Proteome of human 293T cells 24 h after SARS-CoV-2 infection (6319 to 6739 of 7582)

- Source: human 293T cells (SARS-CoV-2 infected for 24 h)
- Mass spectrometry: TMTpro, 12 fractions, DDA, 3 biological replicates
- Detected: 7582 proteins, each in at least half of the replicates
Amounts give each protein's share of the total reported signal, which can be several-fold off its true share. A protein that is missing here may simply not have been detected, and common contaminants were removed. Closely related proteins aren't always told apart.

KLHDC2 [Q9Y2U9]: 2.6 ppm; CLTCL1 [P53675]: 2.6 ppm; DPY19L3 [Q6ZPD9]: 2.6 ppm; LONRF2 [Q1L5Z9]: 2.6 ppm; SH3PXD2A [Q5TCZ1]: 2.5 ppm; RAB30 [Q15771]: 2.5 ppm; TBC1D2B [Q9UPU7]: 2.5 ppm; CRABP1 [P29762]: 2.5 ppm; COMTD1 [Q86VU5]: 2.5 ppm; CAMK4 [Q16566]: 2.5 ppm; TSPAN15 [O95858]: 2.5 ppm; ALKBH8 [Q96BT7]: 2.5 ppm; RNPC3 [Q96LT9]: 2.5 ppm; CAPN5 [O15484]: 2.5 ppm; FASTK [Q14296]: 2.5 ppm; WDR89 [Q96FK6]: 2.5 ppm; HPS5 [Q9UPZ3]: 2.5 ppm; SYS1 [Q8N2H4]: 2.5 ppm; DIP2C [Q9Y2E4]: 2.5 ppm; RHPN2 [Q8IUC4]: 2.5 ppm; FAM234A [Q9H0X4]: 2.5 ppm; INPP4A [Q96PE3]: 2.5 ppm; ARHGAP11A [Q6P4F7]: 2.5 ppm; TANC1 [Q9C0D5]: 2.5 ppm; ATP4A [P20648]: 2.5 ppm; RALGPS2 [Q86X27]: 2.5 ppm.
NAGA [P17050]: 2.5 ppm; ATXN7L3B [Q96GX2]: 2.5 ppm; HOXB6 [P17509]: 2.5 ppm; HUS1 [O60921]: 2.5 ppm; TPRKB [Q9Y3C4]: 2.5 ppm; SENP2 [Q9HC62]: 2.5 ppm; EPS8L2 [Q9H6S3]: 2.5 ppm; CCDC91 [Q7Z6B0]: 2.5 ppm; NSUN6 [Q8TEA1]: 2.5 ppm; EPS8L3 [Q8TE67]: 2.5 ppm; IQCB1 [Q15051]: 2.5 ppm; SCAPER [Q9BY12]: 2.5 ppm; FGFR3 [P22607]: 2.5 ppm; CLIP2 [Q9UDT6]: 2.5 ppm; RNF10 [Q8N5U6]: 2.5 ppm; TCEA3 [O75764]: 2.5 ppm; CDC42EP2 [O14613]: 2.5 ppm; FAM89A [Q96GI7]: 2.4 ppm; KIAA0753 [Q2KHM9]: 2.4 ppm; TRIM21 [P19474]: 2.4 ppm; PANK1 [Q8TE04]: 2.4 ppm; ELL2 [O00472]: 2.4 ppm; PKD2 [Q13563]: 2.4 ppm; CA12 [O43570]: 2.4 ppm; CEBPG [P53567]: 2.4 ppm; ALDH1L2 [Q3SY69]: 2.4 ppm.
FBXL18 [Q96ME1]: 2.4 ppm; CAMSAP3 [Q9P1Y5]: 2.4 ppm; IFT74 [Q96LB3]: 2.4 ppm; SH3GL3 [Q99963]: 2.4 ppm; GLT8D1 [Q68CQ7]: 2.4 ppm; AEBP2 [Q6ZN18]: 2.4 ppm; CLDN1 [O95832]: 2.4 ppm; BIN3 [Q9NQY0]: 2.4 ppm; PAN2 [Q504Q3]: 2.4 ppm; IFRD2 [Q12894]: 2.4 ppm; ATG101 [Q9BSB4]: 2.4 ppm; BCL9L [Q86UU0]: 2.4 ppm; LHPP [Q9H008]: 2.4 ppm; CKM [P06732]: 2.4 ppm; TBC1D7 [Q9P0N9]: 2.4 ppm; KRAS [P01116]: 2.4 ppm; AFF1 [P51825]: 2.4 ppm; CTDSP1 [Q9GZU7]: 2.4 ppm; KIFC3 [Q9BVG8]: 2.4 ppm; SMARCD3 [Q6STE5]: 2.4 ppm; PEX16 [Q9Y5Y5]: 2.4 ppm; TPGS1 [Q6ZTW0]: 2.4 ppm; ZNHIT3 [Q15649]: 2.4 ppm; SNX15 [Q9NRS6]: 2.4 ppm; RAD54B [Q9Y620]: 2.4 ppm; TUBGCP6 [Q96RT7]: 2.4 ppm.
RCOR3 [Q9P2K3]: 2.4 ppm; VKORC1L1 [Q8N0U8]: 2.4 ppm; RPUSD4 [Q96CM3]: 2.4 ppm; C2orf69 [Q8N8R5]: 2.4 ppm; SLC25A44 [Q96H78]: 2.4 ppm; SNX7 [Q9UNH6]: 2.4 ppm; SLC25A42 [Q86VD7]: 2.4 ppm; GREB1L [Q9C091]: 2.4 ppm; SETX [Q7Z333]: 2.4 ppm; GPR108 [Q9NPR9]: 2.4 ppm; CEP250 [Q9BV73]: 2.4 ppm; FREM2 [Q5SZK8]: 2.4 ppm; TNRC18 [O15417]: 2.4 ppm; NOCT [Q9UK39]: 2.4 ppm; CEP76 [Q8TAP6]: 2.3 ppm; DDHD1 [Q8NEL9]: 2.3 ppm; HJURP [Q8NCD3]: 2.3 ppm; SNRNP35 [Q16560]: 2.3 ppm; AFG1L [Q8WV93]: 2.3 ppm; ZZZ3 [Q8IYH5]: 2.3 ppm; ABCA1 [O95477]: 2.3 ppm; SNX24 [Q9Y343]: 2.3 ppm; DMAC2 [Q9NW81]: 2.3 ppm; SNAPC3 [Q92966]: 2.3 ppm; TMEM179B [Q7Z7N9]: 2.3 ppm; UAP1L1 [Q3KQV9]: 2.3 ppm.
ZNF277 [Q9NRM2]: 2.3 ppm; SMYD2 [Q9NRG4]: 2.3 ppm; METTL5 [Q9NRN9]: 2.3 ppm; PITX2 [Q99697]: 2.3 ppm; CTU1 [Q7Z7A3]: 2.3 ppm; ANKRD12 [Q6UB98]: 2.3 ppm; MAD2L1BP [Q15013]: 2.3 ppm; RFWD3 [Q6PCD5]: 2.3 ppm; PRKD1 [Q15139]: 2.3 ppm; LRP6 [O75581]: 2.3 ppm; TBX2 [Q13207]: 2.3 ppm; UNC119 [Q13432]: 2.3 ppm; GLTP [Q9NZD2]: 2.3 ppm; ABL2 [P42684]: 2.3 ppm; AMPH [P49418]: 2.3 ppm; CHPF [Q8IZ52]: 2.3 ppm; SLC30A10 [Q6XR72]: 2.3 ppm; CASP8AP2 [Q9UKL3]: 2.3 ppm; P4HTM [Q9NXG6]: 2.3 ppm; CCDC69 [A6NI79]: 2.3 ppm; ADAT3 [Q96EY9]: 2.2 ppm; RHOBTB3 [O94955]: 2.2 ppm; JUNB [P17275]: 2.2 ppm; RAB3A [P20336]: 2.2 ppm; ENOSF1 [Q7L5Y1]: 2.2 ppm; METTL17 [Q9H7H0]: 2.2 ppm.
HOXD11 [P31277]: 2.2 ppm; CDKN2AIPNL [Q96HQ2]: 2.2 ppm; WDCP [Q9H6R7]: 2.2 ppm; ATF6 [P18850]: 2.2 ppm; SNX13 [Q9Y5W8]: 2.2 ppm; C9orf40 [Q8IXQ3]: 2.2 ppm; SNX8 [Q9Y5X2]: 2.2 ppm; E4F1 [Q66K89]: 2.2 ppm; JMJD1C [Q15652]: 2.2 ppm; SLC25A29 [Q8N8R3]: 2.2 ppm; FAM193B [Q96PV7]: 2.2 ppm; ABCD1 [P33897]: 2.2 ppm; WDR35 [Q9P2L0]: 2.2 ppm; LAMB3 [Q13751]: 2.2 ppm; C15orf61 [A6NNL5]: 2.2 ppm; DENND6A [Q8IWF6]: 2.2 ppm; JARID2 [Q92833]: 2.2 ppm; VPS37A [Q8NEZ2]: 2.2 ppm; FBXO21 [O94952]: 2.2 ppm; GET1 [O00258]: 2.2 ppm; ANGEL2 [Q5VTE6]: 2.2 ppm; NAV1 [Q8NEY1]: 2.2 ppm; COX16 [Q9P0S2]: 2.2 ppm; CTSH [P09668]: 2.2 ppm; IER3IP1 [Q9Y5U9]: 2.2 ppm; KMT2C [Q8NEZ4]: 2.2 ppm.
PPP3CB [P16298]: 2.2 ppm; EVI5 [O60447]: 2.2 ppm; GORAB [Q5T7V8]: 2.2 ppm; GNA14 [O95837]: 2.2 ppm; TPPP [O94811]: 2.2 ppm; LZTR1 [Q8N653]: 2.2 ppm; ACTL8 [Q9H568]: 2.2 ppm; KLRG2 [A4D1S0]: 2.2 ppm; MED22 [Q15528]: 2.2 ppm; FAM50B [Q9Y247]: 2.2 ppm; FAM193A [P78312]: 2.2 ppm; ELF1 [P32519]: 2.2 ppm; RFXAP [O00287]: 2.2 ppm; ASB6 [Q9NWX5]: 2.2 ppm; MAFG [O15525]: 2.2 ppm; FPGS [Q05932]: 2.2 ppm; MICAL2 [O94851]: 2.2 ppm; HS6ST2 [Q96MM7]: 2.1 ppm; TMEM94 [Q12767]: 2.1 ppm; CARD19 [Q96LW7]: 2.1 ppm; FOXP2 [O15409]: 2.1 ppm; MYD88 [Q99836]: 2.1 ppm; GDPGP1 [Q6ZNW5]: 2.1 ppm; TOM1L1 [O75674]: 2.1 ppm; CHSY1 [Q86X52]: 2.1 ppm; ABL1 [P00519]: 2.1 ppm.
CCDC186 [Q7Z3E2]: 2.1 ppm; PHF20L1 [A8MW92]: 2.1 ppm; SULT1A4 [P0DMN0]: 2.1 ppm; COP1 [Q8NHY2]: 2.1 ppm; MOCOS [Q96EN8]: 2.1 ppm; CCDC85B [Q15834]: 2.1 ppm; VPS54 [Q9P1Q0]: 2.1 ppm; BANP [Q8N9N5]: 2.1 ppm; LAGE3 [Q14657]: 2.1 ppm; MAP3K2 [Q9Y2U5]: 2.1 ppm; COLGALT2 [Q8IYK4]: 2.1 ppm; CINP [Q9BW66]: 2.1 ppm; CACNA2D1 [P54289]: 2.1 ppm; TRMT11 [Q7Z4G4]: 2.1 ppm; USP37 [Q86T82]: 2.1 ppm; PHACTR2 [O75167]: 2.1 ppm; NLRX1 [Q86UT6]: 2.1 ppm; SLF2 [Q8IX21]: 2.1 ppm; TMEM185B [Q9H7F4]: 2.1 ppm; KDM5B [Q9UGL1]: 2.1 ppm; SESN1 [Q9Y6P5]: 2.1 ppm; POF1B [Q8WVV4]: 2.1 ppm; SNX11 [Q9Y5W9]: 2.1 ppm; R3HCC1 [Q9Y3T6]: 2.1 ppm; PRKCZ [Q05513]: 2.1 ppm; PEX12 [O00623]: 2.1 ppm.
NCOR2 [Q9Y618]: 2.1 ppm; SLC26A11 [Q86WA9]: 2.1 ppm; SEC14L1 [Q92503]: 2.1 ppm; SESTD1 [Q86VW0]: 2.1 ppm; ATL1 [Q8WXF7]: 2.1 ppm; AKR1C3 [P42330]: 2.1 ppm; STAT2 [P52630]: 2.1 ppm; ERN1 [O75460]: 2.1 ppm; USP20 [Q9Y2K6]: 2.1 ppm; PFDN5 [Q99471]: 2.1 ppm; NEK3 [P51956]: 2.1 ppm; LYSMD1 [Q96S90]: 2.1 ppm; TLE1 [Q04724]: 2.1 ppm; RPUSD2 [Q8IZ73]: 2.1 ppm; MIB1 [Q86YT6]: 2 ppm; BACH1 [O14867]: 2 ppm; MED19 [A0JLT2]: 2 ppm; HERPUD1 [Q15011]: 2 ppm; RFLNB [Q8N5W9]: 2 ppm; MTSS2 [Q765P7]: 2 ppm; FRS2 [Q8WU20]: 2 ppm; ANKRD40 [Q6AI12]: 2 ppm; TSPAN18 [Q96SJ8]: 2 ppm; TRIM11 [Q96F44]: 2 ppm; ADIPOR1 [Q96A54]: 2 ppm; DNLZ [Q5SXM8]: 2 ppm.
RBM41 [Q96IZ5]: 2 ppm; SLC6A9 [P48067]: 2 ppm; IFT140 [Q96RY7]: 2 ppm; MAT1A [Q00266]: 2 ppm; DENND4C [Q5VZ89]: 2 ppm; HOOK2 [Q96ED9]: 2 ppm; RAB39A [Q14964]: 2 ppm; PTPN12 [Q05209]: 2 ppm; MTERF1 [Q99551]: 2 ppm; MAP7D2 [Q96T17]: 2 ppm; ALAD [P13716]: 2 ppm; ARHGAP39 [Q9C0H5]: 2 ppm; ZBTB5 [O15062]: 2 ppm; NAGPA [Q9UK23]: 2 ppm; PPP1R3D [O95685]: 2 ppm; ZNF639 [Q9UID6]: 2 ppm; PRXL2C [Q7RTV5]: 2 ppm; AMOTL2 [Q9Y2J4]: 2 ppm; TMEM128 [Q5BJH2]: 2 ppm; SERPINB2 [P05120]: 2 ppm; ENTPD4 [Q9Y227]: 2 ppm; PPP1R15B [Q5SWA1]: 2 ppm; KMT5B [Q4FZB7]: 2 ppm; GEMIN7 [Q9H840]: 2 ppm; SEL1L3 [Q68CR1]: 2 ppm; TRAPPC10 [P48553]: 2 ppm.
MAPRE3 [Q9UPY8]: 2 ppm; LRIG3 [Q6UXM1]: 2 ppm; SERPINA5 [P05154]: 2 ppm; RILPL1 [Q5EBL4]: 2 ppm; MOB3A [Q96BX8]: 2 ppm; PGAM4 [Q8N0Y7]: 2 ppm; CEP128 [Q6ZU80]: 2 ppm; CHMP4C [Q96CF2]: 2 ppm; RNF13 [O43567]: 2 ppm; SUCO [Q9UBS9]: 1.9 ppm; EEF1AKMT2 [Q5JPI9]: 1.9 ppm; FOXO3 [O43524]: 1.9 ppm; PRR14 [Q9BWN1]: 1.9 ppm; DOCK5 [Q9H7D0]: 1.9 ppm; EMSY [Q7Z589]: 1.9 ppm; CCDC90B [Q9GZT6]: 1.9 ppm; SERPINA6 [P08185]: 1.9 ppm; PPTC7 [Q8NI37]: 1.9 ppm; C1orf122 [Q6ZSJ8]: 1.9 ppm; ZFYVE1 [Q9HBF4]: 1.9 ppm; CAPG [P40121]: 1.9 ppm; SLC27A1 [Q6PCB7]: 1.9 ppm; GALK2 [Q01415]: 1.9 ppm; KHNYN [O15037]: 1.9 ppm; B4GALT3 [O60512]: 1.9 ppm; SOX5 [P35711]: 1.9 ppm.
GTSF1 [Q8WW33]: 1.9 ppm; IPO13 [O94829]: 1.9 ppm; FBRS [Q9HAH7]: 1.9 ppm; PHF12 [Q96QT6]: 1.9 ppm; ZCCHC4 [Q9H5U6]: 1.9 ppm; AP4B1 [Q9Y6B7]: 1.9 ppm; RAB6B [Q9NRW1]: 1.9 ppm; TCTN3 [Q6NUS6]: 1.9 ppm; WASH6P [Q9NQA3]: 1.9 ppm; EXTL2 [Q9UBQ6]: 1.9 ppm; ADGRA3 [Q8IWK6]: 1.9 ppm; MGAT4A [Q9UM21]: 1.9 ppm; RAP2C [Q9Y3L5]: 1.9 ppm; MED11 [Q9P086]: 1.9 ppm; FPGT [O14772]: 1.9 ppm; SKIL [P12757]: 1.9 ppm; KDM8 [Q8N371]: 1.9 ppm; DYSF [O75923]: 1.9 ppm; CCHCR1 [Q8TD31]: 1.9 ppm; REST [Q13127]: 1.9 ppm; TUT7 [Q5VYS8]: 1.9 ppm; STK33 [Q9BYT3]: 1.9 ppm; ARFRP1 [Q13795]: 1.9 ppm; THAP12 [O43422]: 1.9 ppm; LRP10 [Q7Z4F1]: 1.9 ppm; CLK2 [P49760]: 1.9 ppm.
PIP4K2A [P48426]: 1.9 ppm; C6orf89 [Q6UWU4]: 1.9 ppm; ZBED4 [O75132]: 1.9 ppm; GPC4 [O75487]: 1.9 ppm; EMILIN3 [Q9NT22]: 1.9 ppm; NFX1 [Q12986]: 1.8 ppm; ENTPD7 [Q9NQZ7]: 1.8 ppm; ZNF8 [P17098]: 1.8 ppm; TNRC6C [Q9HCJ0]: 1.8 ppm; SMIM20 [Q8N5G0]: 1.8 ppm; SPAG1 [Q07617]: 1.8 ppm; TSEN2 [Q8NCE0]: 1.8 ppm; TM2D3 [Q9BRN9]: 1.8 ppm; ABCC10 [Q5T3U5]: 1.8 ppm; CROCC2 [H7BZ55]: 1.8 ppm; SLC26A2 [P50443]: 1.8 ppm; LRR1 [Q96L50]: 1.8 ppm; MRC2 [Q9UBG0]: 1.8 ppm; FASTKD3 [Q14CZ7]: 1.8 ppm; DENND11 [A4D1U4]: 1.8 ppm; HDAC7 [Q8WUI4]: 1.8 ppm; NMT2 [O60551]: 1.8 ppm; SLC39A11 [Q8N1S5]: 1.8 ppm; CRTC3 [Q6UUV7]: 1.8 ppm; DGKE [P52429]: 1.8 ppm; SIMC1 [Q8NDZ2]: 1.8 ppm.
RFX7 [Q2KHR2]: 1.8 ppm; ZNF746 [Q6NUN9]: 1.8 ppm; GGNBP2 [Q9H3C7]: 1.8 ppm; ZHX3 [Q9H4I2]: 1.8 ppm; SNAPC4 [Q5SXM2]: 1.8 ppm; FADD [Q13158]: 1.8 ppm; RNF167 [Q9H6Y7]: 1.8 ppm; TUBGCP5 [Q96RT8]: 1.8 ppm; ZNF316 [A6NFI3]: 1.8 ppm; RAB2B [Q8WUD1]: 1.8 ppm; CP [P00450]: 1.8 ppm; SFXN5 [Q8TD22]: 1.8 ppm; AKAP5 [P24588]: 1.8 ppm; CYP4F12 [Q9HCS2]: 1.8 ppm; ANKRD39 [Q53RE8]: 1.8 ppm; MBTPS1 [Q14703]: 1.8 ppm; NAA38 [Q9BRA0]: 1.8 ppm; ATF7 [P17544]: 1.8 ppm; AP5S1 [Q9NUS5]: 1.8 ppm; STMN3 [Q9NZ72]: 1.8 ppm; POC5 [Q8NA72]: 1.8 ppm; SLC6A6 [P31641]: 1.8 ppm; PODXL2 [Q9NZ53]: 1.7 ppm; KMT5A [Q9NQR1]: 1.7 ppm; NUDT2 [P50583]: 1.7 ppm; SCYL3 [Q8IZE3]: 1.7 ppm.
GRB14 [Q14449]: 1.7 ppm; FNIP1 [Q8TF40]: 1.7 ppm; AMOTL1 [Q8IY63]: 1.7 ppm; PHETA1 [Q8N4B1]: 1.7 ppm; CLYBL [Q8N0X4]: 1.7 ppm; TADA2A [O75478]: 1.7 ppm; IFI30 [P13284]: 1.7 ppm; GGACT [Q9BVM4]: 1.7 ppm; TRPT1 [Q86TN4]: 1.7 ppm; PLCD3 [Q8N3E9]: 1.7 ppm; PLCG2 [P16885]: 1.7 ppm; LRCH1 [Q9Y2L9]: 1.7 ppm; MRPL23 [Q16540]: 1.7 ppm; PDK2 [Q15119]: 1.7 ppm; PYGO2 [Q9BRQ0]: 1.7 ppm; LIN37 [Q96GY3]: 1.7 ppm; METTL26 [Q96S19]: 1.7 ppm; CENPN [Q96H22]: 1.7 ppm; PHLPP1 [O60346]: 1.7 ppm; TMEM104 [Q8NE00]: 1.7 ppm; RCCD1 [A6NED2]: 1.7 ppm; TGIF1 [Q15583]: 1.7 ppm; BMPR1A [P36894]: 1.7 ppm; POLL [Q9UGP5]: 1.7 ppm; LDB1 [Q86U70]: 1.7 ppm; TRIM4 [Q9C037]: 1.7 ppm.
ANKIB1 [Q9P2G1]: 1.7 ppm; WIPI2 [Q9Y4P8]: 1.7 ppm; UBE2E2 [Q96LR5]: 1.7 ppm; SLC29A2 [Q14542]: 1.7 ppm; LPCAT4 [Q643R3]: 1.7 ppm; INPP1 [P49441]: 1.7 ppm; TSPAN7 [P41732]: 1.7 ppm; ZBTB24 [O43167]: 1.7 ppm; AKT3 [Q9Y243]: 1.7 ppm; TNFAIP2 [Q03169]: 1.7 ppm; TFAP4 [Q01664]: 1.7 ppm; RPUSD1 [Q9UJJ7]: 1.7 ppm; INTS15 [Q96N11]: 1.7 ppm; TTC3 [P53804]: 1.7 ppm; ACSM3 [Q53FZ2]: 1.7 ppm; TXNDC15 [Q96J42]: 1.7 ppm; PGK2 [P07205]: 1.6 ppm; ACTN2 [P35609]: 1.6 ppm; VCAN [P13611]: 1.6 ppm; FAM83G [A6ND36]: 1.6 ppm; YIPF1 [Q9Y548]: 1.6 ppm; DIXDC1 [Q155Q3]: 1.6 ppm; PLEKHJ1 [Q9NW61]: 1.6 ppm; OVCA2 [Q8WZ82]: 1.6 ppm; ZBTB1 [Q9Y2K1]: 1.6 ppm; SSX2IP [Q9Y2D8]: 1.6 ppm.
ACSL5 [Q9ULC5]: 1.6 ppm; ZNF92 [Q03936]: 1.6 ppm; EPB41L4B [Q9H329]: 1.6 ppm; SIX4 [Q9UIU6]: 1.6 ppm; EXTL3 [O43909]: 1.6 ppm.